# SLC35A2 (UDP-galactose translocator) in Homo sapiens [P78381]

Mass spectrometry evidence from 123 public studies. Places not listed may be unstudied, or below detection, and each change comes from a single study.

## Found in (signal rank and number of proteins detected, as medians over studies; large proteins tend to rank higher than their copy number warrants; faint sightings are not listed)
• HT-29 cells [no. 2200 of 9100 (3 studies, 1600 to 3600)]
• germinal vesicle oocytes [no. 2200 of 6000 (1 study)]
• 2-cell embryo [no. 2300 of 6100 (1 study)]
• A549-ACE2 cells [no. 2200 of 5700 (1 study)]
• A549-ACE2 cells (Homo sapiens with Severe acute respiratory syndrome-related coronavirus) [no. 2400 of 5700 (1 study)]
• PC-3 cells [no. 2300 of 5400 (2 studies, 1400 to 3300)]
• bile duct [no. 2200 of 4600 (1 study)]
• A549-ACE2 cells (Homo sapiens with Severe acute respiratory syndrome coronavirus 2) [no. 2500 of 5700 (1 study)]
• AGS cells [no. 2600 of 5300 (3 studies, 1900 to 3900)]
• Calu-3 cells [no. 3100 of 7400 (2 studies, 2600 to 3600)]
• HCCLM3 cells [no. 2800 of 5800 (1 study)]
• hepatic progenitor cells [no. 2200 of 3400 (1 study)]
• NCI-H292 cells [no. 3000 of 6000 (1 study)]
• H441 cells [no. 3400 of 7700 (2 studies, 3200 to 3700)]
• Calu-3 cells (Homo sapiens with Severe acute respiratory syndrome coronavirus 2) [no. 3500 of 7500 (2 studies, 3000 to 4000)]
• cancer-associated fibroblasts [no. 3200 of 6400 (1 study)]
• GP2d cells [no. 3400 of 6700 (1 study)]
• A549 cells [no. 3800 of 8100 (5 studies, 3100 to 4800)]
• HepG2 cells [no. 3700 of 7700 (7 studies, 1800 to 5600)]
• colorectal tumor [no. 4200 of 10000 (1 study)]
• SH-SY5Y cells [no. 4000 of 9000 (2 studies, 4000 to 4100)]
• jejunal enteroids [no. 3500 of 6700 (1 study)]
• Huh7 cells [no. 3800 of 7900 (6 studies, 2400 to 4000)]
• LNCaP cells [no. 3200 of 5300 (2 studies, 2400 to 4000)]
• jejunal enterocytes [no. 3500 of 6200 (1 study)]
• Flp-In T-REx 293 cells [no. 4000 of 8300 (1 study)]
• Huh7 cells (Homo sapiens with Severe acute respiratory syndrome coronavirus 2) [no. 4000 of 7600 (1 study)]
• A375 cells [no. 4200 of 8000 (2 studies, 3400 to 5000)]
• HMC3 cells [no. 4200 of 8200 (1 study)]
• ovarian tumor [no. 4400 of 8900 (1 study)]
• BT-20 cells [no. 4300 of 8100 (1 study)]
• jejunal mucosa [no. 3800 of 6400 (1 study)]
• cancer cell lines [no. 3900 of 6600 (1 study)]
• HCT116 cells [no. 4100 of 7500 (6 studies, 3000 to 5100)]
• LM3 cells [no. 3500 of 5300 (1 study)]
• SW1463 cells [no. 4500 of 8600 (1 study)]
• Caco-2 cells [no. 4200 of 7400 (1 study)]
• KM12 cells [no. 4000 of 6700 (1 study)]
• dermal fibroblasts [no. 4000 of 6400 (3 studies, 2800 to 4600)]
• DLD-1 cells [no. 4400 of 8100 (2 studies, 3900 to 5000)]
• Caco-2 cells (Homo sapiens with Severe acute respiratory syndrome coronavirus 2) [no. 4300 of 7400 (1 study)]
• trophectoderm-like cells [no. 4600 of 8600 (1 study)]
• MIA PaCa-2 cells [no. 4400 of 7700 (2 studies, 4200 to 4600)]
• HAP1 cells [no. 4400 of 7800 (4 studies, 3500 to 4700)]
• HEK293T cells [no. 4800 of 9000 (4 studies, 2500 to 5500)]
• AC16 cells [no. 4100 of 6500 (2 studies, 4000 to 4100)]
• PANC-1 cells [no. 4500 of 7800 (3 studies, 4300 to 5000)]
• breast tumor [no. 4200 of 6700 (1 study)]
• lung tumor [no. 4300 of 6800 (2 studies)]
• RCC4 cells [no. 4200 of 6300 (1 study)]
• U2OS cells [no. 4600 of 7700 (2 studies, 4300 to 4900)]
• N/TERT-1 keratinocytes [no. 4300 of 6900 (1 study)]
• PSN1 cells [no. 5000 of 8900 (1 study)]
• SNU-C5 cells (Homo sapiens with Escherichia coli) [no. 5000 of 9100 (1 study)]
• SNU-C5 cells [no. 4700 of 8000 (1 study)]
• induced pluripotent stem cells [no. 5000 of 8800 (2 studies, 4900 to 5100)]
• SU.86.86 cells [no. 4800 of 7900 (1 study)]
• KYSE-270 cells [no. 4900 of 8300 (1 study)]
• MCF10A cells [no. 5000 of 8400 (2 studies)]
• TT cells [no. 4900 of 8100 (1 study)]
• HaCaT cells [no. 5200 of 9000 (2 studies, 4700 to 5800)]
• hepatic stellate cells [no. 4500 of 6400 (1 study)]
• MDA-MB-231 cells [no. 4600 of 6800 (2 studies, 4200 to 5100)]
• placenta barrier model [no. 4800 of 7000 (1 study)]
• lymphoma cell lines [no. 5500 of 9100 (1 study)]
• embryonic stem cells [no. 4900 of 7200 (1 study)]
• microglia [no. 4900 of 7200 (1 study)]
• iPSC-derived cardiomyocytes [no. 6100 of 11000 (1 study)]
• CD4+ T cells [no. 5100 of 7700 (1 study)]
• 1321N1 cells [no. 6100 of 11000 (1 study)]
• MCF7 cells [no. 5300 of 8000 (3 studies, 3400 to 5500)]
• cultured cancer cells [no. 5400 of 8300 (1 study)]
• HEK293 Flp-In cells [no. 5500 of 8400 (1 study)]
• HEK293 cells [no. 5400 of 7700 (5 studies, 4200 to 6800)]
• SK-MEL-28 cells [no. 6700 of 11000 (1 study)]
• D283 Med cells [no. 6400 of 9600 (1 study)]

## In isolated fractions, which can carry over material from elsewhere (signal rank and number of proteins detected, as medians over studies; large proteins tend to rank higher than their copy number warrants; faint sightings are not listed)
• IMR-90 cells, soluble fraction [no. 480 of 7100 (1 study)]
• HEK293T cells, extracellular vesicles [no. 700 of 2500 (1 study)]
• A549 cells, early endosomes (Homo sapiens with Influenza A virus) [no. 1200 of 7400 (1 study)]
• virions (Zaire ebolavirus with Homo sapiens) [no. 810 of 3300 (1 study)]
• neuroblastoma xenograft, plasma membrane [no. 1200 of 4400 (1 study)]
• A549 cells, late endosomes (Homo sapiens with Influenza A virus) [no. 1800 of 7200 (1 study)]

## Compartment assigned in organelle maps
• Golgi apparatus, including endosome and lysosome [HCC827 cells, MCF7 cells, NCI-H322 cells, U251 cells]

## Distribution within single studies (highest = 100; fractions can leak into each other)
• thyroid cancer cells 100, breast cancer cell lines 78, large intestine cancer cell lines 57, prostate cancer cell lines 57, down to skin cancer cell lines 46
• HCC1954 cells 100, BT-549 cells 80, HCC1569 cells 73, SK-BR-3 cells 67, down to MCF7 cells 50
• HCC1419 cells 100, T47D cells 75, MDA-MB-157 cells 72, SUM149PT cells 66, down to CAL-51 cells 32
• G-361 cells 100, SK-MEL-3 cells 92, RPMI-7951 cells 77, A375 cells 44, down to SK-MEL-1 cells 34
• NALM-16 cells 100, TANOUE cells 100, Kasumi-10 cells 81, ALL-PO cells 60, down to MOLT-17 cells 29
• PLC/PRF/5 cells 100, SNU-387 cells 91, Huh7 cells 80, PH5CH hepatocytes 46, down to HLF cells 23
• PLC/PRF/5 cells 100, SNU-387 cells 91, Huh7 cells 80, PH5CH cells 45, down to HLF cells 23

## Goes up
• human HCT116 colorectal cancer cells | BRG1 knockout after 8 months vs early time point | 1.5× (n=2)
• mitoplasts from human HEK293 cells | ATPAF1, ATPAF2 and FMC1 triple knockout vs wild type | 1.7× (n=2)
• human HMC3 microglial cells | narciclasine (24 h) vs DMSO | 2.3× (n=3)
• human HMC3 microglial cells | Torin2 (24 h) vs DMSO | 3.9× (n=3)
• proliferative early-passage human IMR90 lung fibroblasts | DMAG-17 (3 days) vs untreated | 1.8× (n=3)
• human induced pluripotent stem cells differentiated into keratinocytes in culture | day 17 of differentiation vs day 0 | 3.1× (n=5)
• human Ff-I01 iPSCs differentiated into hepatocyte-like cells in 2D culture | day 4 of differentiation vs day 0 iPSCs | 1.9× (n=2)
• human Ff-I01 iPSCs differentiated into hepatocyte-like cells in 2D culture | day 7 of differentiation vs day 0 iPSCs | 2.7× (n=3)
• human Ff-I01 iPSCs differentiated into hepatocyte-like cells in 2D culture | day 9 of differentiation vs day 0 iPSCs | 2.2× (n=3)
• human Ff-I01 iPSCs differentiated into hepatocyte-like cells in 2D culture | day 11 of differentiation vs day 0 iPSCs | 3.7× (n=3); this study has 3 more such comparisons
• liver tissue from patients with hepatocellular carcinoma | hepatocellular carcinoma tumor vs adjacent non-tumor tissue | 2.3× (n=124)
• human LNCaP cells grown in charcoal-stripped serum medium | 10 nM R1881 vs ethanol vehicle | 1.6× (n=3)
• human MCF10A cells | TGF-β1 (10 days) vs untreated | 1.4× (n=2)
• human MCF7 breast cancer cells | tamoxifen-resistant (TAMR) vs parental, both serum-starved and unstimulated | 1.7× (n=3)
• human PANC-1 pancreatic cancer cells | RMC-7977 (168 h) vs DMSO | 1.5× (n=3)
• pancreatic cells differentiated in vitro from human embryonic stem cell line HUES8 | day 59 duct-like organoids vs day 13 pancreatic progenitors | 2.1× (n=3)
• human SW1222 colorectal cancer cells | hypoxia vs normoxia, both at pH 7.4 | 2.1× (n=3)
• human SW1222 colorectal cancer cells | hypoxia vs normoxia, both at pH 6.4 | 1.6× (n=3)

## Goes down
• human 22Rv1 prostate cancer cells vs human RWPE-1 benign prostate epithelial cells | 22Rv1 prostate cancer cells vs benign RWPE-1 cells, both in MEM | 2.6× (n=3)
• embryoid bodies differentiated from human H9 embryonic stem cells vs human H9 embryonic stem cells | embryoid body differentiation vs undifferentiated stem cells | 1.5× (n=3)
• laser-microdissected epithelial cells from human fallopian tube lesions and high-grade serous carcinoma | p53 signature vs FOXJ1-negative epithelium | 2× (n=5)
• human Hep3B hepatoma cells with endogenous PNPLA3 (HiBiT-tagged) | PNPLA3-I148M vs wild-type PNPLA3 | 1.5× (n=8)
• hepatic progenitor cells (day 9 of differentiation) derived from human embryonic stem cells | HNF4A DNA-binding domain deletion vs wild type, at day 9 | 1.7× (n=4)
• human HT-29 colorectal adenocarcinoma cells | 25 µM mitragynine (24 h) vs DMSO vehicle | 2.2× (n=5)
• human HT-29 colorectal adenocarcinoma cells | 50 µM mitragynine (24 h) vs DMSO vehicle | 1.7× (n=5)
• human hiPSC-derived Ngn2-induced neurons vs human hiPSCs | Ngn2-induced neurons (18 days) vs hiPSCs | quantified only in hiPSC (n=2)
• H9 human embryonic stem cells differentiating into induced neurons by NGN2 induction | day 4 vs day 0 of neuronal differentiation | 1.8× (n=2)
• H9 human embryonic stem cells differentiating into induced neurons by NGN2 induction | day 6 vs day 0 of neuronal differentiation | 2.2× (n=2)
• H9 human embryonic stem cells differentiating into induced neurons by NGN2 induction | day 8 vs day 0 of neuronal differentiation | 2.2× (n=2)
• H9 human embryonic stem cells differentiating into induced neurons by NGN2 induction | day 10 vs day 0 of neuronal differentiation | 2.1× (n=2)
• H9 human embryonic stem cells differentiating into induced neurons by NGN2 induction | day 12 vs day 0 of neuronal differentiation | 2.2× (n=2)
• human induced pluripotent stem cells differentiated into keratinocytes in culture | passage 0 vs day 17 of differentiation | 1.8× (n=5)
• human KOLF2.1J iPSCs differentiated into neurons in culture | day 3 of neuronal differentiation vs undifferentiated iPSCs | 1.9× (n=5)
• human KOLF2.1J iPSCs differentiated into neurons in culture | day 7 of neuronal differentiation vs undifferentiated iPSCs | 2.2× (n=5)
• human KOLF2.1J iPSCs differentiated into neurons in culture | day 10 of neuronal differentiation vs undifferentiated iPSCs | 1.9× (n=5)
• human KOLF2.1J iPSCs differentiated into neurons in culture | day 14 of neuronal differentiation vs undifferentiated iPSCs | 1.7× (n=5); this study has 2 more such comparisons
• early-stage non-small cell lung cancer tumours | squamous cell carcinoma vs adenocarcinoma | 1.4× (n=32)
• early-stage non-small cell lung cancer tumours | large cell neuroendocrine carcinoma vs adenocarcinoma | 1.6× (n=10)

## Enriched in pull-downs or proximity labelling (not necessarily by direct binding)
• anti-FLAG pull-downs from human HaCaT keratinocytes expressing FLAG-tagged dengue virus envelope protein | wild-type envelope pull-down vs control pull-down | 5.6× (n=3)
• anti-FLAG pull-downs from human HaCaT keratinocytes expressing FLAG-tagged dengue virus envelope protein | E273T envelope pull-down vs control pull-down | 8.4× (n=3)
• anti-FLAG pull-downs from human Huh7 cells expressing FLAG-tagged dengue virus envelope protein | wild-type envelope pull-down vs control pull-down | quantified only in Huh7 WT E (n=3)
• anti-FLAG pull-downs from human Huh7 cells expressing FLAG-tagged dengue virus envelope protein | E273T envelope pull-down vs control pull-down | quantified only in Huh7 E273T (n=3)

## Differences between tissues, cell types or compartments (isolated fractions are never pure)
• Homo sapiens A549 cells | late vs early endosomes, infected without amphotericin B | 1.6× lower (n=3)
• laser-microdissected epithelial cells from human fallopian tube lesions and high-grade serous carcinoma | FOXJ1-positive vs FOXJ1-negative epithelium | 2.5× higher (n=25)
• extracellular vesicles from human MDA-MB-231 breast cancer cells | MoVes vs small EVs | 1.9× higher (n=3)
• Homo sapiens | ductal organoids vs exocrine tissue | 2.8× lower (n=2)